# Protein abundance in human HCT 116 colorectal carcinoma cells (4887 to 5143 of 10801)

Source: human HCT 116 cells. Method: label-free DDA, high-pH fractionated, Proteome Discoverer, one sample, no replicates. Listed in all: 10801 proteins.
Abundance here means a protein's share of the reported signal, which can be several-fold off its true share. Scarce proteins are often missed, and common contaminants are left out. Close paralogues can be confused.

Rank,Gene,Protein name,Amount (ppm)
4887,C1D,Nuclear nucleic acid-binding protein C1D,15
4888,CSPP1,Centrosome and spindle pole-associated protein 1,15
4889,KANSL1,KAT8 regulatory NSL complex subunit 1,15
4890,ABCB7,"Iron-sulfur clusters transporter ABCB7, mitochondrial",15
4891,TADA3,Transcriptional adapter 3,15
4892,IFI35,Interferon-induced 35 kDa protein,15
4893,SEZ6L2,Seizure 6-like protein 2,15
4894,EPS8L1,Epidermal growth factor receptor kinase substrate 8-like protein 1,15
4895,CAMK2G,Calcium/calmodulin-dependent protein kinase type II subunit gamma,15
4896,ERGIC2,Endoplasmic reticulum-Golgi intermediate compartment protein 2,15
4897,ABHD12,Lysophosphatidylserine lipase ABHD12,15
4898,MTRR,Methionine synthase reductase,15
4899,CLYBL,"Citramalyl-CoA lyase, mitochondrial",15
4900,TMUB1,Transmembrane and ubiquitin-like domain-containing protein 1,15
4901,ARFGAP3,ADP-ribosylation factor GTPase-activating protein 3,15
4902,C2orf49,Ashwin,15
4903,ATP1A3,Sodium/potassium-transporting ATPase subunit alpha-3,15
4904,DDR2,Discoidin domain-containing receptor 2,15
4905,ABL1,Tyrosine-protein kinase ABL1,15
4906,GLDC,"Glycine dehydrogenase (decarboxylating), mitochondrial",15
4907,CHDH,"Choline dehydrogenase, mitochondrial",15
4908,CNOT8,CCR4-NOT transcription complex subunit 8,15
4909,EPHB2,Ephrin type-B receptor 2,15
4910,BARD1,BRCA1-associated RING domain protein 1,15
4911,SNX8,Sorting nexin-8,15
4912,USP33,Ubiquitin carboxyl-terminal hydrolase 33,15
4913,KIRREL1,Kin of IRRE-like protein 1,15
4914,TNRC18,Trinucleotide repeat-containing gene 18 protein,15
4915,OGFOD3,2-oxoglutarate and iron-dependent oxygenase domain-containing protein 3,15
4916,MLANA,Melanoma antigen recognized by T-cells 1,15
4917,SH3RF1,E3 ubiquitin-protein ligase SH3RF1,15
4918,ACD,Adrenocortical dysplasia protein homolog,15
4919,GCA,Grancalcin,15
4920,NR2C2,Nuclear receptor subfamily 2 group C member 2,15
4921,SYNJ1,Synaptojanin-1,15
4922,C3,Complement C3,14
4923,MMS22L,Protein MMS22-like,14
4924,RALGAPB,Ral GTPase-activating protein subunit beta,14
4925,RNF220,E3 ubiquitin-protein ligase RNF220,14
4926,SNX30,Sorting nexin-30,14
4927,CHCHD2,Coiled-coil-helix-coiled-coil-helix domain-containing protein 2,14
4928,TAF8,Transcription initiation factor TFIID subunit 8,14
4929,USP28,Ubiquitin carboxyl-terminal hydrolase 28,14
4930,FEM1A,Protein fem-1 homolog A,14
4931,NDUFS6,"NADH dehydrogenase [ubiquinone] iron-sulfur protein 6, mitochondrial",14
4932,TYW3,tRNA wybutosine-synthesizing protein 3 homolog,14
4933,INPP1,Inositol polyphosphate 1-phosphatase,14
4934,SUDS3,Sin3 histone deacetylase corepressor complex component SDS3,14
4935,ITPKB,Inositol-trisphosphate 3-kinase B,14
4936,MYRF,Myelin regulatory factor,14
4937,GOLPH3L,Golgi phosphoprotein 3-like,14
4938,MAN1A2,"Mannosyl-oligosaccharide 1,2-alpha-mannosidase IB",14
4939,VIPAS39,Spermatogenesis-defective protein 39 homolog,14
4940,DNASE2,Deoxyribonuclease-2-alpha,14
4941,RIOK3,Serine/threonine-protein kinase RIO3,14
4942,NHEJ1,Non-homologous end-joining factor 1,14
4943,KRAS,GTPase KRas,14
4944,MMGT1,ER membrane protein complex subunit 5,14
4945,TYW1,S-adenosyl-L-methionine-dependent tRNA 4-demethylwyosine synthase TYW1,14
4946,STAT6,Signal transducer and activator of transcription 6,14
4947,CCDC97,Coiled-coil domain-containing protein 97,14
4948,CARNMT1,Carnosine N-methyltransferase,14
4949,WDR20,WD repeat-containing protein 20,14
4950,AKAP10,"A-kinase anchor protein 10, mitochondrial",14
4951,RBM47,RNA-binding protein 47,14
4952,STK32C,Serine/threonine-protein kinase 32C,14
4953,CD99L2,CD99 antigen-like protein 2,14
4954,TAF6L,TAF6-like RNA polymerase II p300/CBP-associated factor-associated factor 65 kDa subunit 6L,14
4955,MGST2,Microsomal glutathione S-transferase 2,14
4956,RAC3,Ras-related C3 botulinum toxin substrate 3,14
4957,METTL15,12S rRNA N(4)-cytidine methyltransferase METTL15,14
4958,HERC5,E3 ISG15--protein ligase HERC5,14
4959,CUEDC2,CUE domain-containing protein 2,14
4960,GK,Glycerol kinase,14
4961,NFAT5,Nuclear factor of activated T-cells 5,14
4962,DNAJA4,DnaJ homolog subfamily A member 4,14
4963,PLEK2,Pleckstrin-2,14
4964,PAAF1,Proteasomal ATPase-associated factor 1,14
4965,RUSC1,AP-4 complex accessory subunit RUSC1,14
4966,SAMD4B,Protein Smaug homolog 2,14
4967,CHM,Rab proteins geranylgeranyltransferase component A 1,14
4968,PI4KB,Phosphatidylinositol 4-kinase beta,14
4969,DYNC2H1,Cytoplasmic dynein 2 heavy chain 1,14
4970,MRPL54,Large ribosomal subunit protein mL54,14
4971,ELP6,Elongator complex protein 6,14
4972,MRPS21,Small ribosomal subunit protein bS21m,14
4973,SDF2,Stromal cell-derived factor 2,14
4974,BACC1,BPTF-associated chromatin complex component 1,14
4975,PTPRK,Receptor-type tyrosine-protein phosphatase kappa,14
4976,HPS3,BLOC-2 complex member HPS3,14
4977,KHDRBS3,"KH domain-containing, RNA-binding, signal transduction-associated protein 3",14
4978,SIRT2,NAD-dependent protein deacetylase sirtuin-2,14
4979,KANK1,KN motif and ankyrin repeat domain-containing protein 1,14
4980,FYTTD1,UAP56-interacting factor,14
4981,FKBP7,Peptidyl-prolyl cis-trans isomerase FKBP7,14
4982,RIMOC1,RAB7A-interacting MON1-CCZ1 complex subunit 1,14
4983,MAOA,Amine oxidase [flavin-containing] A,14
4984,C6orf89,Bombesin receptor-activated protein C6orf89,14
4985,PGK2,Phosphoglycerate kinase 2,14
4986,UGGT2,UDP-glucose:glycoprotein glucosyltransferase 2,14
4987,SPG7,Mitochondrial inner membrane m-AAA protease component paraplegin,14
4988,EXO1,Exonuclease 1,14
4989,PHLDA2,Pleckstrin homology-like domain family A member 2,14
4990,R3HDM1,R3H domain-containing protein 1,14
4991,KANSL2,KAT8 regulatory NSL complex subunit 2,14
4992,PLEKHM2,Pleckstrin homology domain-containing family M member 2,14
4993,PEA15,Astrocytic phosphoprotein PEA-15,14
4994,PRMT7,Protein arginine N-methyltransferase 7,14
4995,UXS1,UDP-glucuronic acid decarboxylase 1,14
4996,ADA,Adenosine deaminase,14
4997,PANK3,Pantothenate kinase 3,14
4998,EOGT,EGF domain-specific O-linked N-acetylglucosamine transferase,14
4999,TAOK3,Serine/threonine-protein kinase TAO3,14
5000,EEF1AKMT2,EEF1A lysine methyltransferase 2,14
5001,CDAN1,Codanin-1,14
5002,PHKB,Phosphorylase b kinase regulatory subunit beta,14
5003,AP1G2,AP-1 complex subunit gamma-like 2,14
5004,MIS18BP1,Mis18-binding protein 1,14
5005,SGTB,Small glutamine-rich tetratricopeptide repeat-containing protein beta,14
5006,ARHGAP21,Rho GTPase-activating protein 21,14
5007,SERGEF,Secretion-regulating guanine nucleotide exchange factor,14
5008,TSPO,Translocator protein,14
5009,PGGT1B,Geranylgeranyl transferase type-1 subunit beta,14
5010,AXL,Tyrosine-protein kinase receptor UFO,14
5011,TFDP1,Transcription factor Dp-1,14
5012,SMAD3,Mothers against decapentaplegic homolog 3,14
5013,WDR47,WD repeat-containing protein 47,14
5014,SPCS3,Signal peptidase complex subunit 3,14
5015,SLC12A6,Solute carrier family 12 member 6,14
5016,JUNB,Transcription factor JunB,14
5017,NOL12,Nucleolar protein 12,14
5018,PATZ1,"POZ-, AT hook-, and zinc finger-containing protein 1",14
5019,FBXW11,F-box/WD repeat-containing protein 11,14
5020,ALAD,Delta-aminolevulinic acid dehydratase,14
5021,FBXL6,F-box/LRR-repeat protein 6,14
5022,FLVCR1,Choline/ethanolamine transporter FLVCR1,14
5023,NAGLU,Alpha-N-acetylglucosaminidase,14
5024,LZTS2,Leucine zipper putative tumor suppressor 2,14
5025,TGFBR1,TGF-beta receptor type-1,14
5026,R3HCC1L,Coiled-coil domain-containing protein R3HCC1L,14
5027,NOTCH3,Neurogenic locus notch homolog protein 3,14
5028,TPD52L1,Tumor protein D53,14
5029,MEN1,Menin,14
5030,TRAPPC5,Trafficking protein particle complex subunit 5,14
5031,HDHD2,Haloacid dehalogenase-like hydrolase domain-containing protein 2,14
5032,NFATC1,"Nuclear factor of activated T-cells, cytoplasmic 1",14
5033,ITFG1,T-cell immunomodulatory protein,14
5034,OSGEPL1,"tRNA N6-adenosine threonylcarbamoyltransferase, mitochondrial",14
5035,DAAM1,Disheveled-associated activator of morphogenesis 1,14
5036,PLEKHA6,Pleckstrin homology domain-containing family A member 6,14
5037,MICU1,"Calcium uptake protein 1, mitochondrial",14
5038,JAG1,Protein jagged-1,14
5039,REEP6,Receptor expression-enhancing protein 6,14
5040,NARF,Nuclear prelamin A recognition factor,14
5041,GTF2H3,General transcription factor IIH subunit 3,14
5042,CIC,Protein capicua homolog,14
5043,RBL1,Retinoblastoma-like protein 1,14
5044,CLK3,Dual specificity protein kinase CLK3,14
5045,KDM5A,Lysine-specific demethylase 5A,14
5046,TRAPPC11,Trafficking protein particle complex subunit 11,14
5047,AVEN,Cell death regulator Aven,14
5048,VPS13D,Intermembrane lipid transfer protein VPS13D,14
5049,CEP290,Centrosomal protein of 290 kDa,14
5050,DVL3,Segment polarity protein dishevelled homolog DVL-3,14
5051,CREB1,Cyclic AMP-responsive element-binding protein 1,14
5052,NDRG2,Protein NDRG2,14
5053,CDIPT,CDP-diacylglycerol--inositol 3-phosphatidyltransferase,14
5054,BMI1,Polycomb complex protein BMI-1,14
5055,LPCAT2,Lysophosphatidylcholine acyltransferase 2,14
5056,LPGAT1,Acyl-CoA:lysophosphatidylglycerol acyltransferase 1,14
5057,CLCC1,Chloride channel CLIC-like protein 1,14
5058,CDCA3,Cell division cycle-associated protein 3,14
5059,MTCH1,Mitochondrial carrier homolog 1,14
5060,CYP20A1,Cytochrome P450 20A1,14
5061,BRPF3,Bromodomain and PHD finger-containing protein 3,14
5062,TRPC4AP,Short transient receptor potential channel 4-associated protein,14
5063,MBP,Myelin basic protein,14
5064,REL,Proto-oncogene c-Rel,14
5065,CYLD,Ubiquitin carboxyl-terminal hydrolase CYLD,14
5066,IRF7,Interferon regulatory factor 7,14
5067,IFT27,Intraflagellar transport protein 27 homolog,14
5068,TAMM41,"Phosphatidate cytidylyltransferase, mitochondrial",14
5069,VRK3,Serine/threonine-protein kinase VRK3,13
5070,SCPEP1,Retinoid-inducible serine carboxypeptidase,13
5071,ACP2,Lysosomal acid phosphatase,13
5072,PTPN3,Tyrosine-protein phosphatase non-receptor type 3,13
5073,STEEP1,STING ER exit protein,13
5074,ARMC10,Armadillo repeat-containing protein 10,13
5075,TGFBRAP1,Transforming growth factor-beta receptor-associated protein 1,13
5076,ZCCHC7,Zinc finger CCHC domain-containing protein 7,13
5077,PALS1,Protein PALS1,13
5078,ERCC6,DNA excision repair protein ERCC-6,13
5079,GHITM,Growth hormone-inducible transmembrane protein,13
5080,BCL2L12,Bcl-2-like protein 12,13
5081,ARK2N,Protein ARK2N,13
5082,FBXO28,F-box only protein 28,13
5083,PAM,Peptidyl-glycine alpha-amidating monooxygenase,13
5084,RFT1,Man(5)GlcNAc(2)-PP-dolichol translocation protein RFT1,13
5085,RESF1,Retroelement silencing factor 1,13
5086,PEX11B,Peroxisomal membrane protein 11B,13
5087,GTF2H1,General transcription factor IIH subunit 1,13
5088,TRMT10A,tRNA methyltransferase 10 homolog A,13
5089,DUSP9,Dual specificity protein phosphatase 9,13
5090,MAN1B1,"Endoplasmic reticulum mannosyl-oligosaccharide 1,2-alpha-mannosidase",13
5091,TLK1,Serine/threonine-protein kinase tousled-like 1,13
5092,COMMD9,COMM domain-containing protein 9,13
5093,KATNA1,Katanin p60 ATPase-containing subunit A1,13
5094,ZBTB40,Zinc finger and BTB domain-containing protein 40,13
5095,ITPKC,Inositol-trisphosphate 3-kinase C,13
5096,DDX12P,Putative ATP-dependent DNA helicase DDX12,13
5097,UQCC2,Ubiquinol-cytochrome c reductase complex assembly factor 2,13
5098,TSC1,Hamartin,13
5099,PYROXD1,Pyridine nucleotide-disulfide oxidoreductase domain-containing protein 1,13
5100,LIN54,Protein lin-54 homolog,13
5101,PPOX,Protoporphyrinogen oxidase,13
5102,ELOF1,Transcription elongation factor 1 homolog,13
5103,HIVEP1,Zinc finger protein 40,13
5104,GALNT5,Polypeptide N-acetylgalactosaminyltransferase 5,13
5105,RNF149,E3 ubiquitin-protein ligase RNF149,13
5106,ERLEC1,Endoplasmic reticulum lectin 1,13
5107,RPS4Y1,"Small ribosomal subunit protein eS4, Y isoform 1",13
5108,STX6,Syntaxin-6,13
5109,NSMCE2,E3 SUMO-protein ligase NSE2,13
5110,ARHGAP11A,Rho GTPase-activating protein 11A,13
5111,DCAF11,DDB1- and CUL4-associated factor 11,13
5112,MAN1A1,"Mannosyl-oligosaccharide 1,2-alpha-mannosidase IA",13
5113,CTDSP1,Carboxy-terminal domain RNA polymerase II polypeptide A small phosphatase 1,13
5114,GPALPP1,GPALPP motifs-containing protein 1,13
5115,TP53,Cellular tumor antigen p53,13
5116,HDAC7,Histone deacetylase 7,13
5117,LRRC20,Leucine-rich repeat-containing protein 20,13
5118,METTL5,rRNA N(6)-adenosine-methyltransferase METTL5,13
5119,TADA1,Transcriptional adapter 1,13
5120,MARF1,Meiosis regulator and mRNA stability factor 1,13
5121,LTN1,E3 ubiquitin-protein ligase listerin,13
5122,RTEL1,Regulator of telomere elongation helicase 1,13
5123,C18orf21,UPF0711 protein C18orf21,13
5124,NEU1,Sialidase-1,13
5125,CAMK1D,Calcium/calmodulin-dependent protein kinase type 1D,13
5126,RXRB,Retinoic acid receptor RXR-beta,13
5127,MPHOSPH6,M-phase phosphoprotein 6,13
5128,BLTP2,Bridge-like lipid transfer protein family member 2,13
5129,NBEAL1,Neurobeachin-like protein 1,13
5130,ZNF114,Zinc finger protein 114,13
5131,TMEM106B,Transmembrane protein 106B,13
5132,CSNK1E,Casein kinase I isoform epsilon,13
5133,WDR41,WD repeat-containing protein 41,13
5134,MUC5AC,Mucin-5AC,13
5135,FBXO21,F-box only protein 21,13
5136,TBC1D17,TBC1 domain family member 17,13
5137,PCGF6,Polycomb group RING finger protein 6,13
5138,WDCP,WD repeat and coiled-coil-containing protein,13
5139,SIRPA,Tyrosine-protein phosphatase non-receptor type substrate 1,13
5140,P3H3,Prolyl 3-hydroxylase 3,13
5141,FAM76B,Protein FAM76B,13
5142,CHAC2,Glutathione-specific gamma-glutamylcyclotransferase 2,13
5143,CPA4,Carboxypeptidase A4,13